Title: Homo sapiens BRMS1L – Breast cancer metastasis-suppressor 1-like protein

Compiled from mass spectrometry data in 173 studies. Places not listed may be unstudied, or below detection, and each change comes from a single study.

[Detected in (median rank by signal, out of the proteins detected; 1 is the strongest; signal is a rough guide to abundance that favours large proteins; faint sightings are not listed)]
iPSC-derived dopaminergic neurons  no. 1800 of 8800 (1 study)
iPSC-derived neural cells  no. 2800 of 8300 (1 study)
iPSC-derived neuronal cells  no. 2900 of 7600 (1 study)
LGG275 astrocytoma cells  no. 2400 of 5300 (1 study)
OCI-Ly1 cells  no. 3100 of 7900 (1 study)
neurons  no. 2700 of 5800 (1 study)
cancer cell lines  no. 3200 of 7300 (1 study)
neural progenitor cells  no. 3100 of 6700 (2 studies, 3000 to 3100)
skin tumor  no. 3100 of 6500 (1 study)
iPSC-derived midbrain progenitor cells  no. 3100 of 6700 (1 study)
double-positive cells  no. 2900 of 5800 (1 study)
BeWo b30 cells  no. 2400 of 3400 (1 study)
cervical squamous cell carcinoma cells  no. 3300 of 6300 (1 study)
451Lu cells  no. 2600 of 4000 (1 study)
telencephalic organoids  no. 3200 of 5900 (1 study)
Merkel cell carcinoma xenograft tumor (Homo sapiens with Mus musculus)  no. 4400 of 11000 (1 study)
medulloblastoma tumor  no. 3900 of 8300 (1 study)
KYSE-270 cells  no. 3900 of 8300 (1 study)
medulloblastoma  no. 3800 of 7700 (2 studies, 3700 to 3800)
HEK293T cells (Homo sapiens with Severe acute respiratory syndrome coronavirus 2)  no. 3100 of 5200 (1 study)
embryoid bodies  no. 3800 of 7200 (1 study)
LM2 cells  no. 3800 of 7400 (1 study)
trophectoderm-like cells  no. 4200 of 8600 (1 study)
A549 cells (Homo sapiens with Influenza A virus)  no. 4200 of 8600 (1 study)
BT-549 cells  no. 3100 of 4800 (1 study)
COR-L24 cells  no. 4200 of 8500 (1 study)
N/TERT-1 keratinocytes  no. 3800 of 6900 (1 study)
HAP1 cells  no. 3900 of 7100 (3 studies, 3800 to 4000)
T47D cells  no. 3200 of 4800 (1 study)
T-REx-293 cells  no. 3900 of 7100 (2 studies, 2100 to 5600)
CD4+ T cells  no. 4200 of 7700 (1 study)
Ishikawa cells  no. 3900 of 6800 (1 study)
293T cells (Homo sapiens with Severe acute respiratory syndrome coronavirus 2)  no. 4200 of 7600 (1 study)
MCF-7 cells  no. 4300 of 7800 (9 studies, middle half 3700 to 4500)
293T cells  no. 4300 of 7600 (1 study)
SU.86.86 cells  no. 4400 of 7900 (1 study)
MDA-MB-231 cells  no. 4100 of 6900 (8 studies, middle half 3800 to 4700)
dermal fibroblasts  no. 3800 of 5900 (1 study)
HEK293 cells  no. 4300 of 7200 (16 studies, middle half 3500 to 4900)
cerebral organoids  no. 4300 of 7200 (2 studies, 3900 to 4700)
D283 Med cells  no. 5000 of 9600 (1 study)
TT cells  no. 4600 of 8100 (1 study)
embryonic stem cells  no. 5000 of 9200 (2 studies, 4700 to 5200)
A549-hACE2 cells  no. 4200 of 6700 (1 study)
induced pluripotent stem cells  no. 4400 of 7300 (2 studies, 4400 to 4500)
Hs 578T cells  no. 3800 of 5500 (1 study)
SNU-C5 cells (Homo sapiens with Escherichia coli)  no. 4900 of 9100 (1 study)
A549-hACE2 cells (Homo sapiens with Severe acute respiratory syndrome coronavirus 2)  no. 4200 of 6700 (1 study)
NB1 cells  no. 4700 of 8300 (2 studies, 4400 to 5100)
SNU-C5 cells  no. 4700 of 8000 (1 study)
patient-derived tumoroids  no. 4300 of 6600 (1 study)
iPSC-derived cardiomyocytes  no. 5600 of 11000 (1 study)
TIG-3 cells  no. 4400 of 6700 (1 study)
BT-20 cells  no. 4800 of 8100 (1 study)
Huh7 cells  no. 4700 of 7600 (1 study)
HEK293T cells  no. 4700 of 7700 (12 studies, middle half 3200 to 5100)
mesangial cells  no. 4400 of 6800 (1 study)
A549 cells  no. 4800 of 7900 (3 studies, 3600 to 5000)
Calu-3 cells  no. 4600 of 7400 (1 study)
SH-SY5Y cells  no. 5000 of 8400 (9 studies, middle half 4600 to 5400)
GP2d cells  no. 4400 of 6700 (1 study)
osteoblasts  no. 4600 of 7100 (1 study)
BT-474 cells  no. 4600 of 7300 (2 studies, 2700 to 6600)
iPSC-derived retinal pigment epithelium  no. 4700 of 7600 (1 study)
NCI-H660 cells  no. 5300 of 9500 (1 study)
MIA PaCa-2 cells  no. 4600 of 7000 (3 studies, 4400 to 5600)
NCI-H1568 cells  no. 4600 of 7200 (1 study)
Huh7 cells (Homo sapiens with Severe acute respiratory syndrome coronavirus 2)  no. 4800 of 7600 (1 study)
A2780 cells  no. 4700 of 7300 (1 study)
placenta barrier model  no. 4700 of 7200 (1 study)
HT-29 cells  no. 5100 of 8300 (2 studies, 3400 to 6700)
Calu-3 cells (Homo sapiens with Severe acute respiratory syndrome coronavirus 2)  no. 4800 of 7400 (1 study)
DAOY cells  no. 4700 of 7000 (1 study)
lymphoma cell lines  no. 5400 of 9100 (1 study)
RKO cells  no. 4800 of 7100 (2 studies, 4700 to 4900)
SK-N-BE(2) cells  no. 4900 of 7600 (1 study)
HepG2 cells  no. 5000 of 7800 (10 studies, middle half 4400 to 5400)
ARPE-19 cells  no. 5200 of 8300 (1 study)
HT-1080 cells  no. 5300 of 8500 (2 studies, 5100 to 5400)
MAST109 cells  no. 5300 of 8700 (1 study)
prostate cancer cells  no. 5200 of 8400 (2 studies, 4300 to 6200)
U2OS cells  no. 5200 of 8100 (4 studies, 4400 to 6300)
LNCaP cells  no. 4900 of 7400 (2 studies, 3800 to 6100)
Caco-2 cells (Homo sapiens with Severe acute respiratory syndrome coronavirus 2)  no. 4900 of 7400 (1 study)
NCI-H929 cells  no. 5400 of 8500 (1 study)
HFFF-TERT fibroblasts (Homo sapiens with human cytomegalovirus)  no. 5000 of 7300 (1 study)
Caco-2 cells  no. 5000 of 7400 (1 study)
induced neurons  no. 5100 of 7600 (3 studies, 3000 to 6500)
fibroblasts  no. 5100 of 7600 (1 study)
lung  no. 5900 of 9800 (2 studies, 4600 to 7100)
MM.1S cells  no. 5400 of 8300 (1 study)
mobilized peripheral blood CD34+ cells  no. 5500 of 8300 (1 study)
MEL202 R625G-DEG cells  no. 5400 of 7900 (1 study)
1321N1 cells  no. 6300 of 11000 (1 study)
kidney tubular epithelial cells  no. 5900 of 9200 (1 study)
SK-MEL-28 cells  no. 6400 of 11000 (1 study)
HEK293 Flp-In cells  no. 5700 of 8400 (1 study)
HCT116 cells  no. 6500 of 11000 (1 study)
LP-1 cells  no. 5700 of 8100 (1 study)
KCNR cells  no. 5900 of 8700 (1 study)
foreskin fibroblasts  no. 6000 of 8800 (1 study)
JJN-3 cells  no. 5800 of 8400 (1 study)
lentoid bodies  no. 6000 of 8700 (1 study)
Mast97 cells  no. 6100 of 8700 (1 study)
LS180 cells  no. 6900 of 11000 (1 study)
MDA-MB-468 cells  no. 7000 of 11000 (1 study)

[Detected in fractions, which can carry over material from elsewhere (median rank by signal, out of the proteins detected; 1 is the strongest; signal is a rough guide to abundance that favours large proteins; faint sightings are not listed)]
HEK293F cells, nucleus  no. 1500 of 5100 (1 study)

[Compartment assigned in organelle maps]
nucleus  NCI-H1975 cells, NCI-H2009 cells, NCI-H727 cells, HEK293 cells, iNeurons
high-density nucleosol, including ribosome  HCC827 cells, MCF7 cells, U251 cells

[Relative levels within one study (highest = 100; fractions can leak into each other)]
bone cancer cell lines 100, endometrium cancer cell lines 78, prostate cancer cell lines 77, esophagus cancer cell lines 75, down to kidney cancer cell lines 33
HT-29 cells 100, induced pluripotent stem cells 98, RKO cells 51
COG-LL-355h cells 100, NALM-16 cells 94, COG-LL-394h cells 86, ALL-SIL cells 80, down to MOLT-16 cells 39
fractions of neural stem cells: nucleus 100, whole 51, cytosol 36

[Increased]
3 µM Compound X (18 h) vs DMSO vehicle — primary human intrahepatic cholangiocytes grown in culture — 1.7x (n=3)
Torin vs DMSO — cultured human cells (FamB set) — 1.4x (n=4)
14 days of differentiation (PBS) vs undifferentiated — human neural stem cells differentiated in culture for 14 days vs human neural stem cells in culture — 1.6x (n=3)
embryoid bodies vs iPSCs — embryoid bodies differentiated from human hi12 iPSCs vs human hi12 induced pluripotent stem cells — 1.3x (n=3)
chronic heat stress 39 °C for 1 day vs 37 °C, wild type — human HEK293T cells — 1.5x (n=3)
MG132 (from 2 h after infection) vs no MG132, in vaccinia virus infection at 12 h — human HFFF-TERT fibroblasts — 1.4x (n=3)
MERS-CoV infection (24 h) vs mock — human Huh7 hepatoma cells — 1.4x (n=3)
day 2 vs day 0 of neuronal differentiation — H9 human embryonic stem cells differentiating into induced neurons by NGN2 induction — 1.3x (n=2)
day 4 vs day 0 of neuronal differentiation — H9 human embryonic stem cells differentiating into induced neurons by NGN2 induction — 2x (n=2)
day 6 vs day 0 of neuronal differentiation — H9 human embryonic stem cells differentiating into induced neurons by NGN2 induction — 2.2x (n=2)
day 8 vs day 0 of neuronal differentiation — H9 human embryonic stem cells differentiating into induced neurons by NGN2 induction — 2.1x (n=2); this study has 2 more such comparisons
day 7 of neuronal induction vs undifferentiated iPSCs — human iPSC-derived cells carrying doxycycline-inducible NGN2, cultured feeder-free — 1.8x (n=3)
day 14 of neuronal induction vs undifferentiated iPSCs — human iPSC-derived cells carrying doxycycline-inducible NGN2, cultured feeder-free — 1.7x (n=3)
day 17 of differentiation vs day 0 — human induced pluripotent stem cells differentiated into keratinocytes in culture — 1.5x (n=5)
day 9 of differentiation vs day 0 iPSCs — human Ff-I01 iPSCs differentiated into hepatocyte-like cells in 2D culture — 1.3x (n=3)
large cell neuroendocrine carcinoma vs adenocarcinoma — early-stage non-small cell lung cancer tumours — 1.4x (n=10)
500 nM brequinar (7 days) vs DMSO — human PaTu-8902 pancreatic cancer cells — 1.6x (n=3)
5 uM brequinar (7 days) vs DMSO — human PaTu-8902 pancreatic cancer cells — 1.7x (n=3)
Pladienolide B (1.5 nM, 48 h) vs untreated — human SW620 colorectal adenocarcinoma cells — 1.8x (n=3)

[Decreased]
doxycycline-induced wild-type AFG3L2 vs uninduced (DMSO) — human HEK cells with inducible His-tagged AFG3L2 — 1.8x (n=5)
replicative senescent vs proliferative, both ATP-supplemented — NP-40-insoluble fraction of human IMR90 lung fibroblasts — quantified only in Proliferative ATP (n=4)
day 21 of differentiation vs day 0 iPSCs — human Ff-I01 iPSCs differentiated into hepatocyte-like cells in 2D culture — 1.9x (n=3)
erdafitinib-resistant vs parental — human JMSU1 bladder cancer cells — 1.5x (n=3)
palbociclib (7 days) vs DMSO, in serum-containing medium — human MDA-MB-231 breast cancer cells — 1.4x (n=2)
palbociclib (7 days) vs DMSO, serum-free medium for the last 24 h — human MDA-MB-231 breast cancer cells — 1.4x (n=3)
heterozygous USP7 knockout vs wild type, differentiated — human SH-SY5Y neuroblastoma cells — 1.6x (n=3)

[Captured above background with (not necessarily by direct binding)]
V5-CT45 pull-down vs V5 alone — anti-V5 pull-downs from human COV318 ovarian cancer cells — quantified only in COV318 V5-CT45 (n=3)
HDAC1-FLAG pull-down vs control pull-down — anti-FLAG pull-downs from human HAP1 cells — quantified only in HDAC1-FLAG (n=3)
EYA4-APEX vs cytosolic APEX — APEX proximity-labelling streptavidin pull-downs from human HEK293 cells expressing mu-opioid receptor — 4.9x (n=3)
Halo-SAP25 1-200 pull-down vs Halo alone — Halo-tag affinity purifications from transiently transfected human 293T cells — quantified only in SAP25 1-200 (n=2)
Halo-SAP25 del110-119 pull-down vs Halo alone — Halo-tag affinity purifications from transiently transfected human 293T cells — quantified only in SAP25 del110-119 (n=3)
Halo-SAP25 del21-40 pull-down vs Halo alone — Halo-tag affinity purifications from transiently transfected human 293T cells — quantified only in SAP25 del21-40 (n=3)
HDAC1-BirA* pull-down vs BirA*-NLS — streptavidin pull-downs from human HEK293T cells transiently expressing BirA* fusion proteins — 8x (n=3)
BirA*-CoREST1 pull-down vs BirA*-NLS — streptavidin pull-downs from human HEK293T cells transiently expressing BirA* fusion proteins — 2.4x (n=3)
V5-CT45 pull-down vs V5 alone — anti-V5 pull-downs from human OVCAR5 ovarian cancer cells — quantified only in OVCAR5 V5-CT45 (n=3)
Flag-Tet2CD pull-down vs empty vector pull-down — anti-FLAG pull-downs from human SW480 colon cancer cells — quantified only in SW480 Tet2CD (n=3, technical repeats)
NS5 BioID vs negative control — BioID proximity-labelled proteins from human T-REx HEK293 cells — 5.4x (n=4)
anti-SUMO2/3 IP vs control IgG IP, in wild-type cells — immunoprecipitates from human U2OS cells — quantified only in WT SUMO2/3 IP (n=3)
anti-SUMO2/3 IP vs control IgG IP, in SENP3 knockout cells — immunoprecipitates from human U2OS cells — quantified only in KO SUMO2/3 IP (n=3)

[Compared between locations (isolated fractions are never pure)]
nucleus vs cytosol, resting cells — Homo sapiens CD4+ T cells — 3.7x higher (n=3)
nuclear vs cytoplasmic fraction, mock-infected — Homo sapiens foreskin fibroblasts — quantified only in Nucleus mock (n=3)
nuclear fraction vs cytoplasmic fraction — Homo sapiens HEK293F cells — quantified only in nucleus input (n=4)
CD44-negative GLAST-negative oligodendrocyte-like cells vs CD44-positive GLAST-positive astrocyte-like cells — sorted cells of the IDH1-mutant astrocytoma-derived line LGG275 after growth factor withdrawal — 1.5x higher (n=3)
nucleus vs whole cell input — human neural stem cells — 1.8x higher (n=4)
nucleus vs cytosol — human neural stem cells — 2.2x higher (n=4)
RKO cells vs iPSCs — Homo sapiens — 1.9x lower (n=3)

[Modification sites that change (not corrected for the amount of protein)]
K134 acetylation (Q5PSV4): MS-275 (3 µM, 24 h) vs untreated — human HAP1 cells — 1.4x higher (n=3)
S197 phosphorylation (Q5PSV4): orthochromatic stage vs polychromatophilic stage — FACS-sorted erythroid cells from in vitro differentiation of human CD34+ hematopoietic stem and progenitor cells — 2.3x lower (n=4)
S197 phosphorylation (Q5PSV4): Salmonella infection (30 min) vs uninfected — human HCT116 cells — 1.6x lower (n=3)
S197 phosphorylation (Q5PSV4): Salmonella infection (2 h) vs uninfected — human HCT116 cells — 1.7x lower (n=3)
S197 phosphorylation (Q5PSV4): MRTX1257 (24 h) vs DMSO — human MIA PaCa-2 pancreatic cancer cells — 1.7x lower (n=4)
S197 phosphorylation (Q5PSV4): cisplatin for 24 h vs untreated, V5 control cells — human OVCAR5 ovarian cancer cells — 1.6x lower (n=4)
S197 phosphorylation (Q5PSV4): cisplatin for 24 h vs untreated, V5-CT45 cells — human OVCAR5 ovarian cancer cells — 1.6x lower (n=4)
S197 phosphorylation (Q5PSV4): vvDD-IL2 vaccinia virus infection vs mock — human PANC-1 pancreatic carcinoma cells — 1.4x lower (n=4)
S197 phosphorylation (Q5PSV4): ETC-159 (56 h) vs vehicle — orthotopic xenograft tumours of human HPAF-II pancreatic cancer cells in NSG mice — 2.2x lower (n=5)